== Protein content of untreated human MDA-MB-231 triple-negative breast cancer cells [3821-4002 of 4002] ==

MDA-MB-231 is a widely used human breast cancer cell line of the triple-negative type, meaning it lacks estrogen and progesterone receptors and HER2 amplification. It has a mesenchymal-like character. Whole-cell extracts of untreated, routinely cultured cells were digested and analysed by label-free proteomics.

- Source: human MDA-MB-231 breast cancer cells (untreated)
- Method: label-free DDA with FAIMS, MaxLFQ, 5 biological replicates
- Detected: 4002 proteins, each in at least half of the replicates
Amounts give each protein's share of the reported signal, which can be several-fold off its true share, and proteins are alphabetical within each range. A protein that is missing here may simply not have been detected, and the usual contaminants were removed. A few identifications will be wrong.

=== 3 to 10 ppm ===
gene,name
AARS2,"Alanine--tRNA ligase, mitochondrial"
AFF4,AF4/FMR2 family member 4
AKT2,RAC-beta serine/threonine-protein kinase
ALDH3A1,"Aldehyde dehydrogenase, dimeric NADP-preferring"
ARAP3,"Arf-GAP with Rho-GAP domain, ANK repeat and PH domain-containing protein 3"
ARFGEF1,Brefeldin A-inhibited guanine nucleotide-exchange protein 1
ARFRP1,ADP-ribosylation factor-related protein 1
ARHGAP10,Rho GTPase-activating protein 10
ARID2,AT-rich interactive domain-containing protein 2
ARMCX1,Armadillo repeat-containing X-linked protein 1
ATG16L1,Autophagy-related protein 16-1
ATG4B,Cysteine protease ATG4B
ATG9A,Autophagy-related protein 9A
BACC1,BPTF-associated chromatin complex component 1
BAZ1A,Bromodomain adjacent to zinc finger domain protein 1A
BDH2,Dehydrogenase/reductase SDR family member 6
BNIP1,Vesicle transport protein SEC20
BUB1B,Mitotic checkpoint serine/threonine-protein kinase BUB1 beta
C1GALT1C1,C1GALT1-specific chaperone 1
C2CD2L,Phospholipid transfer protein C2CD2L
CALCOCO1,Calcium-binding and coiled-coil domain-containing protein 1
CAMK4,Calcium/calmodulin-dependent protein kinase type IV
CCNB2,G2/mitotic-specific cyclin-B2
CDCA5,Sororin
CDK5RAP3,CDK5 regulatory subunit-associated protein 3
CENPC,Centromere protein C
CEP85,Centrosomal protein of 85 kDa
CHPF2,Chondroitin sulfate glucuronyltransferase
CLCC1,Chloride channel CLIC-like protein 1
COG3,Conserved oligomeric Golgi complex subunit 3
CPNE2,Copine-2
CSGALNACT2,Chondroitin sulfate N-acetylgalactosaminyltransferase 2
DCAF11,DDB1- and CUL4-associated factor 11
DCAKD,Dephospho-CoA kinase domain-containing protein
DEF6,Differentially expressed in FDCP 6 homolog
DENND4C,DENN domain-containing protein 4C
DHRS1,Dehydrogenase/reductase SDR family member 1
DHX57,Putative ATP-dependent RNA helicase DHX57
DHX8,ATP-dependent RNA helicase DHX8
DIP2A,Disco-interacting protein 2 homolog A
DNAJB4,DnaJ homolog subfamily B member 4
DTX2,Probable E3 ubiquitin-protein ligase DTX2
EP400,E1A-binding protein p400
FAM168A,Protein FAM168A
FAM20B,Glycosaminoglycan xylosylkinase
FARP1,"FERM, ARHGEF and pleckstrin domain-containing protein 1"
FASTKD2,"FAST kinase domain-containing protein 2, mitochondrial"
FMNL3,Formin-like protein 3
FNDC3A,Fibronectin type-III domain-containing protein 3A
FOXA2,Hepatocyte nuclear factor 3-beta
FOXP1,Forkhead box protein P1
FSTL1,Follistatin-related protein 1
FUCA2,Plasma alpha-L-fucosidase
GGA2,ADP-ribosylation factor-binding protein GGA2
GNAI1,Guanine nucleotide-binding protein G(i) subunit alpha-1
GPAT4,Glycerol-3-phosphate acyltransferase 4
GPATCH11,G patch domain-containing protein 11
GPSM2,G-protein-signaling modulator 2
GRAMD2B,GRAM domain-containing protein 2B
GRK2,Beta-adrenergic receptor kinase 1
GTF2H3,General transcription factor IIH subunit 3
GUF1,"Translation factor GUF1, mitochondrial"
HAUS5,HAUS augmin-like complex subunit 5
HEATR5B,HEAT repeat-containing protein 5B
HELLS,Lymphoid-specific helicase
HTT,Huntingtin
IFRD2,Interferon-related developmental regulator 2
IMP4,U3 small nucleolar ribonucleoprotein protein IMP4
IMPDH1,Inosine-5'-monophosphate dehydrogenase 1
INCENP,Inner centromere protein
INTS1,Integrator complex subunit 1
INTS2,Integrator complex subunit 2
INTS7,Integrator complex subunit 7
JMJD1C,Probable JmjC domain-containing histone demethylation protein 2C
KAT7,Histone acetyltransferase KAT7
KCTD9,BTB/POZ domain-containing protein KCTD9
KDM2A,Lysine-specific demethylase 2A
KDM5C,Lysine-specific demethylase 5C
KIDINS220,Kinase D-interacting substrate of 220 kDa
KIF21A,Kinesin-like protein KIF21A
KIF22,Kinesin-like protein KIF22
LAGE3,EKC/KEOPS complex subunit LAGE3
MAPK13,Mitogen-activated protein kinase 13
MAPKAP1,Target of rapamycin complex 2 subunit MAPKAP1
MDK,Midkine
MED16,Mediator of RNA polymerase II transcription subunit 16
MED23,Mediator of RNA polymerase II transcription subunit 23
MED6,Mediator of RNA polymerase II transcription subunit 6
MEF2D/MEF2A,Myocyte-specific enhancer factor 2D
MELK,Maternal embryonic leucine zipper kinase
MIB1,E3 ubiquitin-protein ligase MIB1
MICA,MHC class I polypeptide-related sequence A
MLH1,DNA mismatch repair protein Mlh1
MORC2,ATPase MORC2
MRPS24,Small ribosomal subunit protein uS3m
MSH3,DNA mismatch repair protein Msh3
MTFR1L,Mitochondrial fission regulator 1-like
MYO10,Unconventional myosin-X
NABP2,SOSS complex subunit B1
NADSYN1,Glutamine-dependent NAD(+) synthetase
NBR1,Next to BRCA1 gene 1 protein
NDE1,Nuclear distribution protein nudE homolog 1
NFKBIE,NF-kappa-B inhibitor epsilon
NFXL1,NF-X1-type zinc finger protein NFXL1
NFYC,Nuclear transcription factor Y subunit gamma
NT5C3A,Cytosolic 5'-nucleotidase 3A
NUMBL,Numb-like protein
ORC2,Origin recognition complex subunit 2
PCNT,Pericentrin
PDPR,"Pyruvate dehydrogenase phosphatase regulatory subunit, mitochondrial"
PHACTR4,Phosphatase and actin regulator 4
PHLDB1,Pleckstrin homology-like domain family B member 1
PI4KA,Phosphatidylinositol 4-kinase alpha
PIK3CA,"Phosphatidylinositol 4,5-bisphosphate 3-kinase catalytic subunit alpha isoform"
PJA2,E3 ubiquitin-protein ligase Praja-2
PLPP2,Phospholipid phosphatase 2
POLB,DNA polymerase beta
POLR1F,DNA-directed RNA polymerase I subunit RPA43
PRR11,Proline-rich protein 11
PTPRF,Receptor-type tyrosine-protein phosphatase F
PUM2,Pumilio homolog 2
PUS7L,Pseudouridylate synthase PUS7L
RANBP6,Ran-binding protein 6
RAPGEF6,Rap guanine nucleotide exchange factor 6
RBM19,Probable RNA-binding protein 19
RBMX2,"RNA-binding motif protein, X-linked 2"
RBSN,Rabenosyn-5
RETREG3,Reticulophagy regulator 3
RIN2,Ras and Rab interactor 2
RNF10,E3 ubiquitin-protein ligase RNF10
RPS6KB1,Ribosomal protein S6 kinase beta-1
RSRC2,Arginine/serine-rich coiled-coil protein 2
SAMD9,Sterile alpha motif domain-containing protein 9
SAP30,Histone deacetylase complex subunit SAP30
SBNO1,Protein strawberry notch homolog 1
SHROOM3,Protein Shroom3
SIPA1L1,Signal-induced proliferation-associated 1-like protein 1
SLC27A1,Long-chain fatty acid transport protein 1
SLC30A9,"Proton-coupled zinc antiporter SLC30A9, mitochondrial"
SLC9A6,Sodium/hydrogen exchanger 6
SLMAP,Sarcolemmal membrane-associated protein
SLU7,Pre-mRNA-splicing factor SLU7
SMC6,Structural maintenance of chromosomes protein 6
SMG1,Serine/threonine-protein kinase SMG1
SMG9,Nonsense-mediated mRNA decay factor SMG9
SNTB1,Beta-1-syntrophin
SNX15,Sorting nexin-15
SOX9,Transcription factor SOX-9
SPIRE1,Protein spire homolog 1
SYNE3,Nesprin-3
TARS2,"Threonine--tRNA ligase, mitochondrial"
TDP1,Tyrosyl-DNA phosphodiesterase 1
TDRD7,Tudor domain-containing protein 7
TERF2,Telomeric repeat-binding factor 2
TFPI,Tissue factor pathway inhibitor
TIGAR,"Fructose-2,6-bisphosphatase TIGAR"
TMEM209,Transmembrane protein 209
TMEM237,Transmembrane protein 237
TMEM245,Transmembrane protein 245
TMEM41A,Transmembrane protein 41A
TNFRSF21,Tumor necrosis factor receptor superfamily member 21
TNRC6B,Trinucleotide repeat-containing gene 6B protein
TP53I3,Quinone oxidoreductase PIG3
TRAF6,TNF receptor-associated factor 6
TRIM24,Transcription intermediary factor 1-alpha
TRUB1,Pseudouridylate synthase TRUB1
TSR3,18S rRNA aminocarboxypropyltransferase
TUT4,Terminal uridylyltransferase 4
TXNRD2,"Thioredoxin reductase 2, mitochondrial"
TYMP,Thymidine phosphorylase
UNC119B,Protein unc-119 homolog B
URGCP,Up-regulator of cell proliferation
USP8,Ubiquitin carboxyl-terminal hydrolase 8
VPS13C,Intermembrane lipid transfer protein VPS13C
VPS36,Vacuolar protein-sorting-associated protein 36
WASH3P/WASH2P/WASH6P/…,Putative WAS protein family homolog 3
YJU2,Splicing factor YJU2
ZFC3H1,Zinc finger C3H1 domain-containing protein
ZFP91,E3 ubiquitin-protein ligase ZFP91
ZNF451,E3 SUMO-protein ligase ZNF451
ZNF512,Zinc finger protein 512
ZNF598,E3 ubiquitin-protein ligase ZNF598